Proteins co-purifying with endogenously FLAG-tagged TTC30A from human HEK293T cells

TTC30A (also called IFT70A) is a component of intraflagellar transport complex B (IFT-B), the machinery that moves cargo along the cilium and is needed to build it. A FLAG tag was inserted into the endogenous TTC30A gene of HEK293T cells by CRISPR/Cas9. After 16 h of serum starvation to promote ciliogenesis, the protein and its partners were captured on anti-FLAG beads. Identical pull-downs from untagged cells treated with an empty Cas9 vector served as background.

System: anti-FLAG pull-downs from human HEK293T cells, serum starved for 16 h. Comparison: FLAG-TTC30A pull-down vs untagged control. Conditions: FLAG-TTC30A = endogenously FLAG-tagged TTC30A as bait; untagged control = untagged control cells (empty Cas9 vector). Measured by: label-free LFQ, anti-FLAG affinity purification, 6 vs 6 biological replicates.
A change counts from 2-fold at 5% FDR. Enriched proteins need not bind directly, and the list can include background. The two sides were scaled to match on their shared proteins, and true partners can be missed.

Of 1846 proteins tested, 18 were enriched.

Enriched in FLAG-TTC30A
{"Gene": "IFT172", "Description": "Intraflagellar transport protein 172 homolog", "Factor": "1000x", "Same direction in": "6/6"}
{"Gene": "IFT80", "Description": "Intraflagellar transport protein 80 homolog", "Factor": "690x", "Same direction in": "6/6"}
{"Gene": "IFT46", "Description": "Intraflagellar transport protein 46 homolog", "Factor": "490x", "Same direction in": "6/6"}
{"Gene": "IFT81", "Description": "Intraflagellar transport protein 81 homolog", "Factor": "460x", "Same direction in": "6/6"}
{"Gene": "IFT52", "Description": "Intraflagellar transport protein 52 homolog", "Factor": "380x", "Same direction in": "6/6"}
{"Gene": "IFT56", "Description": "Intraflagellar transport protein 56", "Factor": "370x", "Same direction in": "6/6"}
{"Gene": "IFT74", "Description": "Intraflagellar transport protein 74 homolog", "Factor": "360x", "Same direction in": "6/6"}
{"Gene": "IFT27", "Description": "Intraflagellar transport protein 27 homolog", "Factor": "52x", "Same direction in": "6/6"}
{"Gene": "IFT25", "Description": "Intraflagellar transport protein 25 homolog", "Factor": "45x", "Same direction in": "6/6"}
{"Gene": "LIAT1", "Description": "Protein LIAT1", "Factor": "3.7x", "Same direction in": "6/6"}
{"Gene": "ODR4", "Description": "Protein odr-4 homolog", "Factor": "3.6x", "Same direction in": "6/6"}
{"Gene": "MYCBP", "Description": "c-Myc-binding protein", "Factor": "2.6x", "Same direction in": "6/6"}
{"Gene": "METTL26", "Description": "Methyltransferase-like 26", "Factor": "2.2x", "Same direction in": "6/6"}

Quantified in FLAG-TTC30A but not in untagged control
{"Gene name": "IFT88", "Name": "Intraflagellar transport protein 88 homolog", "Replicates detected": "6/6"}
{"Gene name": "IFT22", "Name": "Intraflagellar transport protein 22 homolog", "Replicates detected": "6/6"}
{"Gene name": "CLUAP1", "Name": "Clusterin-associated protein 1", "Replicates detected": "6/6"}
{"Gene name": "IFT20", "Name": "Intraflagellar transport protein 20 homolog", "Replicates detected": "6/6"}
{"Gene name": "TRAF3IP1", "Name": "TRAF3-interacting protein 1", "Replicates detected": "6/6"}

Almost all enriched proteins are IFT-B subunits from both the IFT-B1 core (IFT81, IFT74, IFT46, IFT52, IFT88, IFT27, IFT25, IFT22) and the IFT-B2 subcomplex (IFT172, IFT80, CLUAP1, TRAF3IP1 and IFT20). This shows that the tagged paralogue assembles into the whole complex. The few non-IFT proteins with small enrichments are less certain partners.